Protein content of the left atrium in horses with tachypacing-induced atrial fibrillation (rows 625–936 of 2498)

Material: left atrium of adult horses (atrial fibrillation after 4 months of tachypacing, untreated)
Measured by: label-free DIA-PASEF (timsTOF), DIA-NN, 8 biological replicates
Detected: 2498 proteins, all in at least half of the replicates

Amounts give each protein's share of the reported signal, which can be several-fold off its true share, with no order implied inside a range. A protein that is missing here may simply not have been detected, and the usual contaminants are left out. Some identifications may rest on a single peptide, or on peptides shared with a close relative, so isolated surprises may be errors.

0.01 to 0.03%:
symbol	description
ABCB7	
ABHD11	
ACAD8	
ACLY	
ACOT11	
ACOT6	
ACP1	
ACSL1	
ACSM5	
ACSS3	
ACTA1	
ACTN2	
ACTR3	
ADI1	
ADSS1	
AGT	
AJM1	
AK3	
ALDH3A2	
ALDH5A1	
ANP32A	
APOA4	
APOO	
ARL3	
ARMC1	
ARPC1A	
ARPC1B	
ARPC3	
ASL	
ATAD1	
ATP1A1	
ATP5F1E	
ATP6V1G1	
AZGP1	
C2	
CALD1	
CANX	
CCS	
CCT2	
CCT4	
CCT6A	
CD93	
CFP	
CHMP5	
CLPP	
CLTB	
CLU	
CLYBL	
CNBP	
COASY	
COL15A1	
COL18A1	
COL1A1	
COL6A3	
COMT	
COPS4	
COQ10A	
COQ6	
COQ8A	
CORO1A	
CPNE1	
CPT1B	
CSDC2	
CSDE1	
CST3	
CTSZ	
CYB5A	
DCTN2	
DCXR	
DHCR7	
DNAJC19	
DYNC1H1	
ECHDC1	
ECHDC2	
EEF1A1	
EEF1A2	
EEF1B2	
EHD1	
EIF3I	
EIF4A2	
EIF4B	
EIF4E	
ENPP1	
EPB41L3	
EPHX2	
EPN2	
EPRS1	
ERAP1	
ERP29	
ERP44	
ETHE1	
EXD3	
F9	
FAH	
FARSA	
FAU	
FBLN2	
FBXO24	
FECH	
FERMT2	
FN1	
FUS	
FXR1	
GARS1	
GART	
GCLC	
GET3	
GFER	
GFUS	
GLRX	
GMPPB	
GNAI2	
GNAS	
GNB1	
GPS1	
GSR	
GSTK1	
HARS1	
HDHD5	
HEBP2	
HNRNPA1	
HNRNPAB	
HNRNPD	
HNRNPH1	
HNRNPH3	
HNRNPU	
HNRNPUL2	
HSDL2	
HSP90AB1	
HSPA4	
HSPA6	
IBA57	
IDO1	
ISOC2	
ITGB6	
JCHAIN	
KIF5B	
KYAT1	
LACTB2	
LAMB2	
LAMC1	
LOC100053468	
LOC100056309	
LOC100059285	
LOC100146514	
LOC100147364	2-iminobutanoate/2-iminopropanoate deaminase
LOC102150222	Ubiquitin conjugating enzyme E2 N
LONP1	
LRP1	
MAOB	
MAPK1	
MAT2A	
MCEE	
ME1	
MEMO1	
MFAP4	
MPST	
MRPS11	
MSI1	
MSRA	
MSRB2	
MYH9	
MYL9	
MYOM1	
NADK2	
NANS	
NAP1L4	
NCEH1	
NCL	
NDUFAB1	
NDUFAF5	
NDUFB11	
NDUFS8	
NEDD8	
NFS1	
NIT2	
NT5C1A	
NT5C2	
NUDT2	
NUDT5	
OCIAD1	
OCIAD2	
PA2G4	
PABPC4	
PACSIN3	
PALM2AKAP2	
PCBD1	
PDIA4	
PDP1	
PDXK	
PEA15	
PEPD	
PFAS	
PFDN1	
PFKFB2	
PFKL	
PFN2	
PGLS	
PGM2	
PHOSPHO1	
PHYKPL	
PIN1	
PIN4	
PITHD1	
PITPNA	
PLEC	
PLN	
PMPCB	
POLDIP2	
PPM1B	
PPP1R7	
PPP2R1A	
PPP5C	
PREP	
PREPL	
PRKAR2A	
PRKCSH	
PRMT5	
PROC	
PRPS2	
PSMA3	
PSMA4	
PSMA6	
PSMB4	
PSMB5	
PSMC3	
PSMC6	
PSMD1	
PSMD10	
PSMD11	
PSMD13	
PSMD3	
PTGES2	
PTGR2	
PTPN11	
RAB11A	
RAB1B	
RAB33B	
RAB6A	
RANBP1	
RARS1	
RBBP7	
RBM3	
RCN1	
RHOA	
RNF114	
RNLS	
RPL13	
RPL18A	
RPL6	
RPL9	
RPLP2	
RPS14	
RPS16	
RPS19	
RPS6	
RPS9	
RRAD	
RTN4	
RTN4IP1	
SAMM50	
SARS2	
SCCPDH	
SCRN1	
SEPTIN11	
SEPTIN8	
SEPTIN9	
SERPINA6	
SERPINB9	
SGTA	
SH3BGR	
SIK2	
SLC2A4	
SLC4A1	
SLIRP	
SMYD1	
SNCA	
SNCG	
SORBS2	
SRC	
SRI	
SSBP1	
STRAP	
SUOX	
TCP1	
THY1	
TJP1	
TJP2	
TKFC	
TLN1	
TMLHE	
TPM4	
TRPV3	
TSN	
TTLL12	
TUBB3	
TXNDC5	
TXNL1	
TYMP	
UBA3	
ULK2	
USP5	
VAPB	
VBP1	
VPS26A	
VPS35	
WARS2	
XIRP1	
XPNPEP1	
YARS2	
YWHAQ	
ZNF275	